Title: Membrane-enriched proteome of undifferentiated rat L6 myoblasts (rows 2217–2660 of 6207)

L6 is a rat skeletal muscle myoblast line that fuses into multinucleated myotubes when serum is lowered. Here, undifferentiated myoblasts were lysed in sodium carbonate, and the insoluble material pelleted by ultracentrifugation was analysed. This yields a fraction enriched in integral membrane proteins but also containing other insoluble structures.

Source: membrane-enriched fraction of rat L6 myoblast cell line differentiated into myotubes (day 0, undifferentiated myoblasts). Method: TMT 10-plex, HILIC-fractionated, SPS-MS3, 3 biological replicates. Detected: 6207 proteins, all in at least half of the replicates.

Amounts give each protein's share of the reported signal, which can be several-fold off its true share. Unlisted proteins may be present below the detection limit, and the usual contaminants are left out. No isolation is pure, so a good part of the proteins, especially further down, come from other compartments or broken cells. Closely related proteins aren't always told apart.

Exocyst complex component 5 (Exoc5): 97 ppm; Isoform of A0A0G2K8N1, Protein Obscn (Obscn): 97 ppm; Phosphoprotein associated with glycosphingolipid-enriched microdomains 1 (Pag1): 97 ppm; Protein Wdr46 (Wdr46): 97 ppm; UPF0729 protein C18orf32 homolog (B1WC88): 97 ppm; Mitochondrial nicotinamide adenine dinucleotide transporter SLC25A51 (Slc25a51): 97 ppm; Isoform of P0C1S9, Sn1-specific diacylglycerol lipase beta (Daglb): 97 ppm; Protein GPR108 (Gpr108): 97 ppm; Isoform of Q10728, Protein phosphatase 1 regulatory subunit (Ppp1r12a): 97 ppm; Isoform of O09175, Aminopeptidase B (Rnpep): 97 ppm; Protein Rufy1 (Rufy1): 97 ppm; Protein Tmem201 (Tmem201): 97 ppm.
Protein Rnf121 (Rnf121): 97 ppm; NADH-ubiquinone oxidoreductase chain 4 (Mt-nd4): 97 ppm; Isoform of P10688, Phosphoinositide phospholipase C (Plcd1): 97 ppm; 85/88 kDa calcium-independent phospholipase A2 (Pla2g6): 97 ppm; Tyrosine-protein phosphatase non-receptor type 11 (Ptpn11): 97 ppm; Isoform of Q9WV63, Kinesin-like protein (Kif2a): 97 ppm; Isoform of Q5XIK8, CTD small phosphatase-like protein 2 (Ctdspl2): 97 ppm; Protein O-glucosyltransferase 3 (Poglut3): 96 ppm; Isoform of F1LXD6, Protein Pitpnm2 (Pitpnm2): 96 ppm; Large ribosomal subunit protein eL24 (Rpl24): 96 ppm; Anaphase promoting complex subunit 1 (Predicted) (Anapc1): 96 ppm; Serine/threonine-protein phosphatase 2A 55 kDa regulatory subunit B alpha isoform (Ppp2r2a): 96 ppm.
Histone H1.0 (H1-0): 96 ppm; Protein Snx4 (Snx4): 96 ppm; Eukaryotic translation initiation factor 2, subunit 2 (Beta) (Eif2s2): 96 ppm; Protein Stard3nl (Stard3nl): 96 ppm; Dol-P-Glc:Glc(2)Man(9)GlcNAc(2)-PP-Dol alpha-1,2-glucosyltransferase (Alg10b): 96 ppm; Deubiquitinating protein VCPIP1 (Vcpip1): 96 ppm; Isoform of Q5BK26, Neuropathy target esterase like 1 (Pnpla7): 95 ppm; Glyoxalase domain-containing protein 4 (Glod4): 95 ppm; Eukaryotic translation initiation factor 5A-1 (Eif5a): 95 ppm; Isoform of P12368, cAMP-dependent protein kinase type II-alpha regulatory subunit (Prkar2a): 95 ppm; Isoform of Q9WTR7, Signal peptidase complex catalytic subunit SEC11 (Sec11c): 95 ppm; Protein Emc4 (Emc4): 95 ppm.
cAMP-dependent protein kinase type II-beta regulatory subunit (Prkar2b): 95 ppm; Protein Erh (Erh): 95 ppm; Gasdermin domain containing 1 (Predicted), isoform CRA_a (Gsdmd): 95 ppm; Mitochondrial ribosomal protein S30 (Predicted), isoform CRA_a (Mrps30): 95 ppm; CCR4-NOT transcription complex subunit 10 (Cnot10): 95 ppm; Isoform of Q5XI83, Protein LOC361635 (LOC361635): 95 ppm; Protein Lrrc47 (Lrrc47): 95 ppm; Heterogeneous nuclear ribonucleoprotein F (Hnrnpf): 95 ppm; DNA polymerase alpha catalytic subunit (Pola1): 95 ppm; Protein Arhgef17 (Arhgef17): 94 ppm; Brix domain containing 1 (Rpf2): 94 ppm; Isoform of Q6QI44, N-alpha-acetyltransferase 25, NatB auxiliary subunit (Naa25): 94 ppm.
Guanine nucleotide-binding protein subunit gamma (Gng12): 94 ppm; Protein Xpr1 (Xpr1): 94 ppm; Isoform of O35854, Branched-chain-amino-acid aminotransferase (Bcat2): 94 ppm; Cysteine and glycine-rich protein 1 (Csrp1): 94 ppm; Isoform of P70483, RCG61894, isoform CRA_a (Strn): 94 ppm; Protein Rsu1 (Rsu1): 94 ppm; Protein Pex16 (Pex16): 94 ppm; Isoform of Q63797, Proteasome (Prosome, macropain) activator subunit 1 (Psme1): 94 ppm; Arginyl-tRNA--protein transferase 1 (Ate1): 94 ppm; Protein Usp14 (Usp14): 94 ppm; D-serine modulator-1 (Slc35b2): 94 ppm; Protein Snx6 (Snx6): 94 ppm.
Exocyst complex component 7 (Exoc7): 93 ppm; Isoform of P15389, Sodium channel protein type 5 subunit alpha (Scn5a): 93 ppm; Protein Arhgap1 (Arhgap1): 93 ppm; ATP-binding cassette sub-family D member 1 (Abcd1): 93 ppm; Glyceraldehyde-3-phosphate dehydrogenase (LOC134480898): 93 ppm; Pcyox1l protein (Pcyox1l): 93 ppm; Mitochondrial ribosomal protein L27 (Predicted), isoform CRA_a (Mrpl27): 93 ppm; ATP-dependent 6-phosphofructokinase, liver type (Pfkl): 93 ppm; Palmitoyltransferase (Zdhhc21): 93 ppm; A-kinase anchor protein 7 isoforms delta and gamma (Akap7): 93 ppm; Zinc finger protein 22 (Znf22): 93 ppm; Isoform of P63074, Eukaryotic translation initiation factor 4E (Eif4e): 93 ppm.
Nucleolar transcription factor 1 (Ubtf): 93 ppm; Isoform of O35777, Magnesium transporter protein 1 (Magt1): 93 ppm; Protein RGD1309995 (RGD1309995): 93 ppm; Isoform of Q64640, Adenosine kinase (Adk): 93 ppm; Serine-threonine kinase receptor-associated protein (Strap): 92 ppm; Tyrosine-protein phosphatase non-receptor type substrate 1 (Sirpa): 92 ppm; Palmitoyltransferase ZDHHC17 (Zdhhc17): 92 ppm; Myotubularin related protein 2 (Predicted), isoform CRA_b (Mtmr2): 92 ppm; Integral membrane protein 2C (Itm2c): 92 ppm; Probable G-protein coupled receptor 176 (Gpr176): 92 ppm; Protein Heatr5b (Heatr5b): 92 ppm; Orexin (Ppox): 92 ppm.
Glioblastoma amplified sequence (Gbas): 92 ppm; Protein Ccdc9 (Ccdc9): 92 ppm; Isoform of B2RZ78, Vacuolar protein sorting-associated protein 29 (Vps29): 92 ppm; Protein Klhl31 (Klhl31): 92 ppm; Lactosylceramide alpha-2,3-sialyltransferase (St3gal5): 92 ppm; BAG family molecular chaperone regulator 5 (Bag5): 92 ppm; Methionine aminopeptidase 2 (Metap2): 92 ppm; Isoform of O08837, CDC5 cell division cycle 5-like (S. pombe) (Cdc5l): 92 ppm; Protein Dennd4c (Dennd4c): 92 ppm; Protein Samd4b (Samd4b): 92 ppm; 40S ribosomal protein S26 (Rps26-ps4): 92 ppm; Complex I assembly factor TIMMDC1, mitochondrial (Timmdc1): 91 ppm.
Protein Rdh5 (Rdh5): 91 ppm; Peptidylprolyl isomerase (Cyclophilin)-like 2 (Ppil2): 91 ppm; Protein Slc12a6 (Slc12a6): 91 ppm; Protein 2900026A02Rik (2900026A02Rik): 91 ppm; Isoform of P70486, Transcriptional regulator ATRX (Atrx): 91 ppm; Tetraspanin (Tspan33): 91 ppm; Acyl-CoA thioesterase 9 (Acot9): 91 ppm; Integral membrane protein 2B (Itm2b): 91 ppm; Isoform of P07633, Propionyl coenzyme A carboxylase, beta polypeptide (Pccb): 91 ppm; Protein O-mannose kinase (Pomk): 91 ppm; Glucoside xylosyltransferase 1 (Gxylt1): 91 ppm; Protein LOC102553099 (LOC102553099): 91 ppm.
AP-1 complex subunit mu-1 (Ap1m1): 91 ppm; Protein Rfc5 (Rfc5): 90 ppm; Phosphomannomutase (Pmm2): 90 ppm; Isoform of Q7TNJ2, ATP-binding cassette sub-family A member 7 (Abca7): 90 ppm; Isoform of Q62912, Protein Rab24 (Rab24): 90 ppm; Dehydrogenase/reductase SDR family member 9 (Dhrs9): 90 ppm; Isoform of Q80X08, Protein Fam21c (Fam21c): 90 ppm; Isoform of Q7TSP2, Kinesin-like protein (Kif15): 90 ppm; Ubiquinol-cytochrome-c reductase complex assembly factor 2 (Uqcc2): 90 ppm; Protein Trabd (Trabd): 90 ppm; Guanine nucleotide-binding protein G(i) subunit alpha-3 (Gnai3): 90 ppm; Protein Dock6 (Dock6): 90 ppm.
Isoform of Q9Z2G8, Nucleosome assembly protein 1-like 1 (Nap1l1): 90 ppm; Protein LOC103689945 (Zswim8): 90 ppm; Isoform of O70467, Protein arginine N-methyltransferase 3 (Prmt3): 90 ppm; Exportin 4 (Predicted) (Xpo4): 90 ppm; Isoform of O88599, Myosin binding protein H (Mybph): 90 ppm; RNA-binding motif protein, X chromosome (Rbmx): 90 ppm; Protein Msi2 (Msi2): 89 ppm; G protein-coupled receptor, family C, group 5, member B (Predicted), isoform CRA_b (Gprc5b): 89 ppm; Protein Atxn2 (Atxn2): 89 ppm; Cytochrome b-c1 complex subunit 6, mitochondrial (Uqcrh): 89 ppm; Asparagine-linked glycosylation 2 homolog (Yeast, alpha-1,3-mannosyltransferase), isoform CRA_a (Alg2): 89 ppm; Proteasomal ubiquitin receptor ADRM1 (Adrm1): 89 ppm.
Isoform of Q5XIE3, Mitochondrial ribosomal protein L11 (mrpl11): 89 ppm; Small ribosomal subunit protein uS7m (Mrps7): 89 ppm; Phosphatidylserine synthase 2 (Ptdss2): 89 ppm; Achalasia, adrenocortical insufficiency, alacrimia (Allgrove, triple-A) (Predicted), isoform CRA_a (Aaas): 89 ppm; Heterogeneous nuclear ribonucleoprotein D0 (Hnrnpd): 89 ppm; Protein Plscr4 (Plscr4): 89 ppm; Isoform of Q11205, CMP-N-acetylneuraminate-beta-galactosamide-alpha-2,3-sialyltransferase 2 (St3gal2): 89 ppm; Mitochondrial ribosomal protein L20 (Mrpl20): 89 ppm; Synaptobrevin homolog YKT6 (Ykt6): 89 ppm; Aldo-keto reductase family 1 member B1 (Akr1b1): 89 ppm; Protein FAM234A (Fam234a): 89 ppm; Isoform of Q5XII8, LOC361985 protein (LOC361985): 89 ppm.
Obg-like ATPase 1 (Ola1): 89 ppm; Prostate tumor-overexpressed gene 1 protein homolog (Ptov1): 88 ppm; Protein Slirp (Slirp): 88 ppm; Vacuolar ATPase assembly protein VMA12 (Vma12): 88 ppm; Large ribosomal subunit protein mL41 (Mrpl41): 88 ppm; Small ribosomal subunit protein uS15m (Mrps15): 88 ppm; Presenilin-1 (Psen1): 88 ppm; Probable ATP-dependent RNA helicase DDX46 (Ddx46): 88 ppm; C-type lectin domain family 2 member D11 (Clec2d11): 88 ppm; MAK16 homolog (S. cerevisiae) (Mak16): 88 ppm; Isoform of Q63690, Apoptosis regulator BAX (Bax): 88 ppm; Protein Wdr82 (Wdr82): 87 ppm.
Isoform of Q63507, 60S ribosomal protein L14 (Rpl14): 87 ppm; Protein Spg11 (Spg11): 87 ppm; Isoform of Q9JJ31, Cullin 5 (Cul5): 87 ppm; Isoform of Q68A21, Transcriptional activator protein Pur-beta (Purb): 87 ppm; Beta-hexosaminidase subunit alpha (Hexa): 87 ppm; Isoform of Q3SWT5, Solute carrier family 41 member 3 (Slc41a3): 87 ppm; Protein Vps53 (Vps53): 87 ppm; Protein Gpr89b (Gpr89b): 87 ppm; Probable E3 ubiquitin-protein ligase HERC4 (Herc4): 87 ppm; Protein Ccar1 (Ccar1): 87 ppm; Isoform of F1LR36, Protein Supt6h (Supt6h): 87 ppm; FYVE and coiled-coil domain containing 1 (Predicted) (Fyco1): 87 ppm.
Protein Dhrs13 (Dhrs13): 87 ppm; Protein RGD1309104 (RGD1309104): 87 ppm; LOC686323 protein (Trip6): 87 ppm; Choline-phosphate cytidylyltransferase A (Pcyt1a): 87 ppm; Protein Lrba (Lrba): 87 ppm; Protein Zak (Zak): 87 ppm; Ryanodine receptor 1 (Ryr1): 87 ppm; Guanine nucleotide-binding protein subunit gamma (Gng10): 87 ppm; Hsc70-interacting protein (St13): 87 ppm; ATP-binding cassette sub-family F member 1 (Abcf1): 87 ppm; Protein Unc45b (Unc45b): 87 ppm; Succinyl-CoA ligase subunit beta (Suclg2): 86 ppm.
A-kinase anchor protein 13 (Akap13): 86 ppm; Phosphoglucomutase-1 (Pgm1): 86 ppm; Mitochondrial import inner membrane translocase subunit TIM16 (Pam16): 86 ppm; Isoform of Q9QYJ2, Ras GTPase-activating protein 3 (Rasa3): 86 ppm; Isoform of D4A8G9, Zinc finger FYVE domain-containing protein 26 (Zfyve26): 86 ppm; Protein Slc39a10 (Slc39a10): 86 ppm; Isoform of P55062, Ab1-011 (Tmbim6): 86 ppm; Leucine-rich repeat-containing protein 41 (Lrrc41): 86 ppm; ADAMTS-like protein 4 (Adamtsl4): 86 ppm; Protein Dnajc7 (Dnajc7): 86 ppm; Protein Ltbp4 (Ltbp4): 86 ppm; Protein Igf2bp2 (Igf2bp2): 86 ppm.
Isoform of A0JPQ7, Protein RGD1307554 (RGD1307554): 86 ppm; Palmitoyl-protein thioesterase 1 (Ppt1): 86 ppm; Protein Nop9 (Nop9): 86 ppm; Protein kinase C iota type (Prkci): 86 ppm; Eukaryotic translation initiation factor 3 subunit F (Eif3f): 86 ppm; Protein Ints3 (Ints3): 86 ppm; NAD(P)H-hydrate epimerase (Naxe): 86 ppm; Isoform of D3ZUI5, Protein cordon-bleu (Cobl): 85 ppm; Protein Mad1l1 (Mad1l1): 85 ppm; Protein Mcur1 (Mcur1): 85 ppm; Protein Pum1 (Pum1): 85 ppm; Protein Mmp15 (Mmp15): 85 ppm.
Ankyrin repeat domain-containing protein 1 (Ankrd1): 85 ppm; Galactokinase 1 (Galk1): 85 ppm; COP9 signalosome complex subunit 4 (Cops4): 85 ppm; Isoform of Q9Z1A5, NEDD8-activating enzyme E1 regulatory subunit (Nae1): 85 ppm; Nicotinamide phosphoribosyltransferase (Nampt): 85 ppm; Protein Atad2b (LOC103692579): 85 ppm; Protein Col4a1 (Col4a1): 85 ppm; Casein kinase II subunit alpha (Csnk2a1): 85 ppm; Lysophosphatidylcholine acyltransferase 1 (Lpcat1): 85 ppm; Drebrin-like protein (Dbnl): 85 ppm; Protein Ppp2r5e (Ppp2r5e): 85 ppm; Glucose-6-phosphate isomerase (Gpi): 85 ppm.
Glutathione peroxidase (Gpx7): 85 ppm; Dipeptidyl peptidase 2 (Dpp7): 85 ppm; Gamma-aminobutyric acid receptor-associated protein (Gabarap): 85 ppm; NOL1/NOP2/Sun domain family, member 5 (Predicted) (Nsun5): 85 ppm; Isoform of O35217, Multiple inositol polyphosphate phosphatase 1 (Minpp1): 85 ppm; Protein Slc37a4 (Slc37a4): 84 ppm; Protein Mbd2 (Mbd2): 84 ppm; Delta(24)-sterol reductase (Dhcr24): 84 ppm; Protein S100a13 (S100a13): 84 ppm; Something about silencing protein 10 (Utp3): 84 ppm; Carnitine O-palmitoyltransferase 2, mitochondrial (Cpt2): 84 ppm; Eukaryotic translation initiation factor 3, subunit 6 interacting protein (Eif3l): 84 ppm.
Protein Ctr9 (Ctr9): 84 ppm; Protein Rab6b (Rab6b): 84 ppm; DNA topoisomerase 1 (Top1): 84 ppm; Protein kinase C epsilon type (Prkce): 84 ppm; Isoform of Q6MG72, Protein Ehmt2 (Ehmt2): 84 ppm; 10 kDa heat shock protein, mitochondrial (Hspe1): 84 ppm; Protein Cul2 (Cul2): 84 ppm; Cysteine and histidine-rich domain-containing protein 1 (Chordc1): 84 ppm; G-protein coupled receptor family C group 5 member C (Gprc5c): 84 ppm; Heat shock protein beta-8 (Hspb8): 84 ppm; Protein Vps26b (Vps26b): 84 ppm; Protein LOC100359539 (LOC100359539): 84 ppm.
Protein Elp3 (Elp3): 84 ppm; Isoform of B5DF21, Protein Smaug homolog 1 (Samd4a): 84 ppm; Protein RGD1307929 (RGD1307929): 84 ppm; Nuclear receptor coactivator 5 (Predicted) (Ncoa5): 84 ppm; Isoform of A0A0G2JYI7, Protein Ubap2 (Ubap2): 83 ppm; Protein Ube2m (Ube2m): 83 ppm; Leptin receptor overlapping transcript-like 1 (Leprotl1): 83 ppm; Mothers against decapentaplegic homolog 3 (Smad3): 83 ppm; Eukaryotic initiation factor 4A-II (Eif4a2): 83 ppm; Tropomyosin alpha-3 chain (Tpm3): 83 ppm; Protein Slc30a5 (Slc30a5): 83 ppm; Coiled-coil domain containing 115 (Ccdc115): 83 ppm.
Glyceraldehyde-3-phosphate dehydrogenase (RGD1562758): 83 ppm; Protein Fubp3 (Fubp3): 83 ppm; Protein Ncapg2 (Ncapg2): 83 ppm; LOC683667 protein (Sri): 83 ppm; Isoform of Q7TQ82, 28S ribosomal protein S10, mitochondrial (Mrps10): 83 ppm; Protein Sema4c (Sema4c): 83 ppm; 4-nitrophenylphosphatase domain and non-neuronal SNAP25-like protein homolog 1 (C. elegans), isoform CRA_b (Nipsnap1): 83 ppm; Junction plakoglobin (Jup): 83 ppm; Isoform of Q9WTV5, 26S proteasome non-ATPase regulatory subunit 9 (Psmd9): 83 ppm; Peroxisomal membrane protein PEX13 (Pex13): 83 ppm; Tyrosine--tRNA ligase, mitochondrial (Yars2): 83 ppm; Tetratricopeptide repeat protein 17 (Ttc17): 83 ppm.
CTP synthase (Ctps1): 83 ppm; Tetraspanin-5 (Tspan5): 83 ppm; Phosphoribosyl pyrophosphate synthase-associated protein 2 (Prpsap2): 83 ppm; Sterol regulatory element-binding protein 1 (Srebf1): 83 ppm; PDZ and LIM domain protein 7 (Pdlim7): 83 ppm; Protein Tom1 (Tom1): 83 ppm; Isoform of O70199, UDP-glucose 6-dehydrogenase (Ugdh): 82 ppm; Acetylcholine receptor subunit gamma (Chrng): 82 ppm; Protein Kcnq5 (Kcnq5): 82 ppm; Isoform of O08875, Serine/threonine-protein kinase DCLK1 (Dclk1): 82 ppm; Isoform of P0C152, Meckelin (Tmem67): 82 ppm; Protein SEC13 homolog (Sec13): 82 ppm.
Folate receptor 1 (Adult), isoform CRA_b (Folr1): 82 ppm; Mitochondrial dynamics protein MID51 (Mief1): 82 ppm; Twinfilin-1 (Twf1): 82 ppm; Isoform of P0C1Q3, Lysophosphatidylcholine acyltransferase 2 (Lpcat2): 82 ppm; Translocating chain-associated membrane protein (Tram1l1): 82 ppm; Protein Dhx57 (Dhx57): 82 ppm; Protein Magohb (Magohb): 82 ppm; Protein Baz2a (Baz2a): 82 ppm; Protein Tex2 (Tex2): 82 ppm; Isoform of Q99JE6, Phosphoinositide phospholipase C (Plcb3): 82 ppm; Protein Txndc5 (Txndc5): 82 ppm; Isoform of P97874, Cyclin-G-associated kinase (Gak): 81 ppm.
CCHC-type zinc finger nucleic acid binding protein (Cnbp): 81 ppm; Dihydrolipoamide branched chain transacylase E2 (Dbt): 81 ppm; [F-actin]-monooxygenase MICAL1 (Mical1): 81 ppm; Protein Syap1 (Syap1): 81 ppm; Mitochondrial ribosomal protein S27 (Predicted), isoform CRA_b (Mrps27): 81 ppm; ATPase Get3 (Get3): 81 ppm; Protein Usp36 (Usp36): 81 ppm; Protein Stoml1 (Stoml1): 81 ppm; RILP-like protein 1 (Rilpl1): 81 ppm; Isoform of O35412, Signal-induced proliferation-associated 1 like 1, isoform CRA_b (Sipa1l1): 81 ppm; 3-hydroxy-3-methylglutaryl-coenzyme A reductase (Hmgcr): 81 ppm; Synaptojanin-2-binding protein (Synj2bp): 81 ppm.
Isoform of P06760, Beta-glucuronidase (Gusb): 81 ppm; ATP-binding cassette, sub-family C (CFTR/MRP), member 10 (Predicted), isoform CRA_a (Abcc10): 80 ppm; Importin subunit alpha (LOC100359600): 80 ppm; Isoform of P07871, 3-ketoacyl-CoA thiolase B, peroxisomal (Acaa1b): 80 ppm; Serine/threonine-protein phosphatase 2A 65 kDa regulatory subunit A beta isoform (Ppp2r1b): 80 ppm; Protein Crim1 (Crim1): 80 ppm; DnaJ (Hsp40) homolog, subfamily C, member 30 (Dnajc30): 80 ppm; FAS-associated factor 1 (Faf1): 80 ppm; Protein Hacd2 (Hacd2): 80 ppm; Protein Rab30 (Rab30): 80 ppm; Isoform of Q62904, 3-keto-steroid reductase (Hsd17b7): 80 ppm; V-type proton ATPase 16 kDa proteolipid subunit c (Atp6v0c): 80 ppm.
Protein Snx12 (Snx12): 80 ppm; ADP-ribosylation factor GTPase-activating protein 2 (Arfgap2): 80 ppm; Isoform of A0A0G2JZC3, Protein Mrps36 (Mrps36): 80 ppm; Protein Nudcd1 (Nudcd1): 80 ppm; 10-formyltetrahydrofolate dehydrogenase (Aldh1l2): 79 ppm; Nuclear pore complex protein Nup85 (Nup85): 79 ppm; Ubiquitin carboxyl-terminal hydrolase 4 (Usp4): 79 ppm; Protein Thada (Thada): 79 ppm; Protein Sec24a (Sec24a): 79 ppm; Syntaxin-17 (Stx17): 79 ppm; Isoform of P42676, Neurolysin (Metallopeptidase M3 family), isoform CRA_a (Nln): 79 ppm; Protein Tmem160 (Tmem160): 79 ppm.
Isoform of A1L1K4, CDC42 small effector protein 2 (LOC100362023): 79 ppm; NHP2-like protein 1 (Snu13): 79 ppm; Isoform of O54889, DNA-directed RNA polymerase (Polr1a): 79 ppm; ES1 protein homolog, mitochondrial (P56571): 79 ppm; Protein Tbk1 (Tbk1): 79 ppm; Isoform of Q6AYH5, Dynactin subunit 2 (Dctn2): 79 ppm; WD repeat-containing protein 7 (Wdr7): 79 ppm; Protein Fanci (Fanci): 79 ppm; ADP-ribosylation factor-like protein 1 (Arl1): 79 ppm; ARF GTPase-activating protein GIT2 (Git2): 79 ppm; Nuclear pore glycoprotein p62 (Nup62): 79 ppm; Myomesin 2 (Myom2): 79 ppm.
Isoform of Q9Z2Q4, 5-methyltetrahydrofolate-homocysteine methyltransferase, isoform CRA_b (Mtr): 78 ppm; Protein C2cd2 (C2cd2): 78 ppm; Protein Endod1 (Endod1): 78 ppm; Rab GDP dissociation inhibitor alpha (Gdi1): 78 ppm; Protein LOC100912029 (LOC100912029): 78 ppm; Isoform of Q9JIM0, Double-strand break repair protein MRE11A (Mre11a): 78 ppm; 14-3-3 protein beta/alpha (Ywhab): 78 ppm; Protein Dnaja3 (Dnaja3): 78 ppm; Isoform of O89046, Coronin (Coro1b): 78 ppm; Phospholipid hydroperoxide glutathione peroxidase (Gpx4): 77 ppm; Eukaryotic translation initiation factor 4H (Eif4h): 77 ppm; Isoform of O08653, Telomerase protein component 1 (Tep1): 77 ppm.
Isoaspartyl peptidase/L-asparaginase (Asrgl1): 77 ppm; Protein Tsn (Tsn): 77 ppm; Protein Dpy19l3 (Dpy19l3): 77 ppm; Protein LOC691931 (LOC691931): 77 ppm; Protein Kmt2b (Kmt2b): 77 ppm; Protein RGD1306058 (RGD1306058): 77 ppm; Macrophage-capping protein (Capg): 77 ppm; Protein LOC100911794 (LOC100911794): 77 ppm; Isoform of P52303, AP complex subunit beta (Ap1b1): 77 ppm; Isoform of Q5FVC7, Arf-GAP with coiled-coil, ANK repeat and PH domain-containing protein 2 (Acap2): 77 ppm; Protein Ints4 (Ints4): 77 ppm; Isoform of P35704, Peroxiredoxin-2 (Prdx2): 77 ppm.
Isoform of Q6AXR4, Beta-hexosaminidase (Hexb): 77 ppm; Anapc2 protein (Anapc2): 77 ppm; SWI/SNF-related matrix-associated actin-dependent regulator of chromatin subfamily D member 2 (Smarcd2): 77 ppm; Ras-related protein Rab-13 (Rab13): 77 ppm; AarF domain containing kinase 2 (Predicted) (Adck2): 77 ppm; Protein Cog2 (Cog2): 77 ppm; Proto-oncogene tyrosine-protein kinase Src (Src): 77 ppm; Protein Chmp4bl1 (Chmp4bl1): 77 ppm; Protein Nup214 (Nup214): 77 ppm; Protein Rabl3 (Rabl3): 77 ppm; Splicing factor, arginine/serine-rich 19 (Scaf1): 77 ppm; Isoform of P59924, LRRGT00070 (Thoc1): 77 ppm.
Protein Ythdf3 (Ythdf3): 77 ppm; Isoform of P0C2B9, 28S ribosomal protein L42, mitochondrial (Mrpl42): 76 ppm; Protein Wdr33 (Wdr33): 76 ppm; Ribosome maturation protein SBDS (Sbds): 76 ppm; Protein O-glucosyltransferase 1 (Poglut1): 76 ppm; Protein Gatad2a (Gatad2a): 76 ppm; Tax1-binding protein 1 homolog (Tax1bp1): 76 ppm; Tubulin beta-3 chain (Tubb3): 76 ppm; Methionyl aminopeptidase 1 (Predicted), isoform CRA_a (Metap1): 76 ppm; Transcription factor BTF3 (Btf3): 76 ppm; Acetyl-CoA acetyltransferase, cytosolic (Acat2): 76 ppm; Protein Sft2d3 (Sft2d3): 76 ppm.
Protein Nemf (Nemf): 76 ppm; Inactive hydroxysteroid dehydrogenase-like protein 1 (Hsdl1): 76 ppm; Protein Nupl2 (Nupl2): 76 ppm; Isoform of P23377, Furin (Furin): 76 ppm; Protein RGD1559896 (RGD1559896): 76 ppm; Protein Specc1 (Specc1): 76 ppm; Disintegrin and metalloproteinase domain-containing protein 15 (Adam15): 76 ppm; Isovaleryl-CoA dehydrogenase, mitochondrial (Ivd): 76 ppm; GPI inositol-deacylase (Pgap1): 76 ppm; Isoform of P84109, Sorbin and SH3 domain-containing protein 1 (Sorbs1): 76 ppm; Cytokine-like nuclear factor N-PAC (Glyr1): 76 ppm; Cyclin-dependent kinase 6 (Cdk6): 75 ppm.
Protein Mical3 (Mical3): 75 ppm; Protein Eftud1 (Eftud1): 75 ppm; Isoform of Q5EBA1, ATP-dependent RNA helicase SUPV3L1, mitochondrial (Supv3l1): 75 ppm; Mannosidase, beta A, lysosomal-like (Manbal): 75 ppm; Nischarin (Nisch): 75 ppm; Acyl-CoA dehydrogenase family member 11 (Acad11): 75 ppm; Isoform of P69060, Cytidine monophosphate N-acetylneuraminic acid synthetase (Cmas): 75 ppm; Isoform of P49432, Pyruvate dehydrogenase E1 component subunit beta, mitochondrial (Pdhb): 75 ppm; Protein Fam114a2 (Fam114a2): 75 ppm; Bone morphogenetic protein receptor type-1A (Bmpr1a): 75 ppm; Protein Slc35b3 (Slc35b3): 75 ppm; Melanoma-associated antigen D1 (Maged1): 75 ppm.
Isoform of O35158, Cell adhesion molecule-related/down-regulated by oncogenes (Cdon): 75 ppm; Histone deacetylase (Hdac2): 75 ppm; Protein Mms19 (Mms19): 75 ppm; Protein Sh3pxd2a (Sh3pxd2a): 75 ppm; Isoform of P21139, Alpha-mannosidase (Man2c1): 75 ppm; Ubiquitin thioesterase OTUB1 (Otub1): 75 ppm; Longevity assurance homolog 4 (S. cerevisiae) (Predicted) (Cers4): 75 ppm; Ribose-phosphate pyrophosphokinase 2 (Prps2): 75 ppm; Isoform of Q9QXU2, Ab1-205 (Surf4): 75 ppm; Isoform of A0A0G2JYE1, Protein Trim5 (Trim5): 75 ppm; Protein Mief2 (Mief2): 75 ppm; Isoform of P11915, Non-specific lipid-transfer protein (Scp2): 75 ppm.
Protein Snrpb2 (Snrpb2): 74 ppm; Protein Abhd13 (Abhd13): 74 ppm; Protein Plekho2 (Plekho2): 74 ppm; Muscle, skeletal receptor tyrosine protein kinase (Musk): 74 ppm; Tropomyosin alpha-4 chain (Tpm4): 74 ppm; AH receptor-interacting protein (Aip): 74 ppm; Rho family-interacting cell polarization regulator 2 (Ripor2): 74 ppm; Lectin, mannose-binding 2-like (Predicted), isoform CRA_c (Lman2l): 74 ppm; Transmembrane protein 33 (Tmem33): 74 ppm; Protein Ubr1 (Ubr1): 74 ppm; Protein Arhgap18 (Arhgap18): 74 ppm; Protein Ubr3 (Ubr3): 74 ppm.
Protein Mrpl28 (Mrpl28): 74 ppm; RNA-binding protein 34 (Rbm34): 74 ppm; Protein Rcc2 (Rcc2): 74 ppm; Small ribosomal subunit protein mS31 (Mrps31): 74 ppm; Importin subunit alpha (Kpna6): 74 ppm; Isoform of P10686, Phosphoinositide phospholipase C (Plcg1): 74 ppm; Protein Nol6 (Nol6): 73 ppm; Protein Ankrd17 (Ankrd17): 73 ppm; Isoform of Q2M2R8, Protein LOC103690024 (Pex5): 73 ppm; Eefsec protein (Eefsec): 73 ppm; Methyl-CpG binding domain protein 3 (Predicted), isoform CRA_c (Mbd3): 73 ppm; Peptidyl-prolyl cis-trans isomerase (Fkbp2): 73 ppm.